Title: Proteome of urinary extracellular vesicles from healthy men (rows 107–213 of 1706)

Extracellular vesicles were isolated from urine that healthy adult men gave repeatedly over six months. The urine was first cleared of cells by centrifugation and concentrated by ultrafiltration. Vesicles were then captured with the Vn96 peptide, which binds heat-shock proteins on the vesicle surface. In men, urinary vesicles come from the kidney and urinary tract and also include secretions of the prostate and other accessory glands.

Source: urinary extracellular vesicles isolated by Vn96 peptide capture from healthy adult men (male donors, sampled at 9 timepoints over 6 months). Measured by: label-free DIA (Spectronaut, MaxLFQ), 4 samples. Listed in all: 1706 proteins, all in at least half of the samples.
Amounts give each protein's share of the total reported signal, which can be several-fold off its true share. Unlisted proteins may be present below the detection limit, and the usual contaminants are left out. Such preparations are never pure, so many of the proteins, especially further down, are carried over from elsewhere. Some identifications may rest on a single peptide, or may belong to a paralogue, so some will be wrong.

CHMP2A, Charged multivesicular body protein 2a  1600 ppm
DNASE2, Deoxyribonuclease-2-alpha  1600 ppm
CP, Ceruloplasmin  1600 ppm
VDAC1, Non-selective voltage-gated ion channel VDAC1  1600 ppm
PCDHGC3, Protocadherin gamma-C3  1600 ppm
DDAH2, Putative hydrolase DDAH2  1600 ppm
PTPN21, Tyrosine-protein phosphatase non-receptor type 21  1600 ppm, found in 3 of 4
CD14, Monocyte differentiation antigen CD14  1600 ppm
CTSB, Cathepsin B  1500 ppm
LDHA, L-lactate dehydrogenase A chain  1500 ppm
EEF1A1, Elongation factor 1-alpha 1  1500 ppm
CTSD, Cathepsin D  1500 ppm
GGT1, Glutathione hydrolase 1 proenzyme  1500 ppm
LUM, Lumican  1500 ppm
ALDOB, Fructose-bisphosphate aldolase B  1500 ppm
MPST, 3-mercaptopyruvate sulfurtransferase  1500 ppm
BTD, Biotinidase  1500 ppm
CD63, CD63 antigen  1500 ppm
TTR, Transthyretin  1500 ppm
HBB, Hemoglobin subunit beta  1500 ppm
GGT6, Glutathione hydrolase 6  1500 ppm
LCAT, Phosphatidylcholine-sterol acyltransferase  1500 ppm
ZG16B, Pancreatic adenocarcinoma up-regulated factor  1500 ppm
GSTP1, Glutathione S-transferase P  1400 ppm
GSTM2, Glutathione S-transferase Mu 2  1400 ppm
CHMP5, Charged multivesicular body protein 5  1400 ppm
CTSL, Procathepsin L  1400 ppm
PLSCR1, Phospholipid scramblase 1  1400 ppm
S100A6, Protein S100-A6  1400 ppm
CYBRD1, Plasma membrane ascorbate-dependent reductase CYBRD1  1400 ppm
ASS1, Argininosuccinate synthase  1400 ppm
GNB1, Guanine nucleotide-binding protein G(I)/G(S)/G(T) subunit beta-1  1400 ppm
TPI1, Triosephosphate isomerase  1400 ppm
PDCD6IP, Programmed cell death 6-interacting protein  1400 ppm
ALB, Albumin  1300 ppm
CHMP1B, Charged multivesicular body protein 1b  1300 ppm
BROX, BRO1 domain-containing protein BROX  1300 ppm
OAF, Out at first protein homolog  1300 ppm
RNASE2, Non-secretory ribonuclease  1300 ppm
ANGPTL2, Angiopoietin-related protein 2  1300 ppm
HBA1, Hemoglobin subunit alpha  1300 ppm
SLC12A1, Solute carrier family 12 member 1  1300 ppm
ACY1, Aminoacylase-1  1300 ppm
IGKV3D-20, Immunoglobulin kappa variable 3D-20  1300 ppm
IGKV2-28, Immunoglobulin kappa variable 2-28  1200 ppm
SPP1, Osteopontin  1200 ppm
GPC3, Glypican-3  1200 ppm
SUSD2, Sushi domain-containing protein 2  1200 ppm
CA2, Carbonic anhydrase 2  1200 ppm
CTSC, Dipeptidyl peptidase 1  1200 ppm
RHOA, Transforming protein RhoA  1200 ppm
IGLL5, Immunoglobulin lambda-like polypeptide 5  1200 ppm
RARRES1, Retinoic acid receptor responder protein 1  1200 ppm
CLIC1, Chloride intracellular channel protein 1  1200 ppm
CSPG4, Chondroitin sulfate proteoglycan 4  1200 ppm
GAA, Lysosomal alpha-glucosidase  1100 ppm
RAB11B, Ras-related protein Rab-11B  1100 ppm
C16orf89, UPF0764 protein C16orf89  1100 ppm
C4B, Complement C4-B  1100 ppm
PIGR, Polymeric immunoglobulin receptor  1100 ppm
TPST2, Protein-tyrosine sulfotransferase 2  1100 ppm
DPP4, Dipeptidyl peptidase 4  1100 ppm
CD59, CD59 glycoprotein  1100 ppm
AKR1A1, Aldo-keto reductase family 1 member A1  1100 ppm
LYPLA1, Acyl-protein thioesterase 1  1100 ppm
GPRC5B, G-protein coupled receptor family C group 5 member B  1100 ppm
NEU1, Sialidase-1  1100 ppm
GPD1, Glycerol-3-phosphate dehydrogenase [NAD(+)], cytoplasmic  1100 ppm
GGH, Gamma-glutamyl hydrolase  1100 ppm
SERINC1, Serine incorporator 1  1100 ppm
GPC1, Glypican-1  1100 ppm
SECTM1, Secreted and transmembrane protein 1  1100 ppm
UPK1A, Uroplakin-1a  1100 ppm
F2, Prothrombin  1100 ppm
PTGDS, Prostaglandin-H2 D-isomerase  1100 ppm
H3C1, Histone H3.1  1100 ppm
PRDX6, Peroxiredoxin-6  1100 ppm
FBP2, Fructose-1,6-bisphosphatase isozyme 2  1100 ppm
TUBA3E, Tubulin alpha-3E chain  1100 ppm
RAB6A, Ras-related protein Rab-6A  1000 ppm
MIF, Macrophage migration inhibitory factor  1000 ppm
ARSF, Arylsulfatase F  1000 ppm
CBR1, Carbonyl reductase [NADPH] 1  1000 ppm
AXL, Tyrosine-protein kinase receptor UFO  1000 ppm
PGA4, Pepsin A-4  1000 ppm
IDH2, Isocitrate dehydrogenase [NADP], mitochondrial  1000 ppm
SLC36A2, Proton-coupled amino acid transporter 2  1000 ppm
CTSH, Pro-cathepsin H  1000 ppm
PROM1, Prominin-1  1000 ppm
IGHV3-74, Immunoglobulin heavy variable 3-74  1000 ppm
PRSS8, Prostasin  990 ppm
CFL1, Cofilin-1  990 ppm
SLC25A3, Solute carrier family 25 member 3  990 ppm
COL6A2, Collagen alpha-2(VI) chain  980 ppm
A1BG, Alpha-1B-glycoprotein  970 ppm
ENO1, Alpha-enolase  970 ppm
SLC3A2, Amino acid transporter heavy chain SLC3A2  960 ppm
COL6A1, Collagen alpha-1(VI) chain  950 ppm
BHMT2, S-methylmethionine--homocysteine S-methyltransferase BHMT2  950 ppm
CD44, CD44 antigen  950 ppm
PROCR, Endothelial protein C receptor  950 ppm
TGM4, Protein-glutamine gamma-glutamyltransferase 4  950 ppm
ENO2, Gamma-enolase  940 ppm
FUCA2, Plasma alpha-L-fucosidase  930 ppm
PGLYRP1, Peptidoglycan recognition protein 1  930 ppm
CHMP2B, Charged multivesicular body protein 2b  910 ppm
CPVL, Probable serine carboxypeptidase CPVL  910 ppm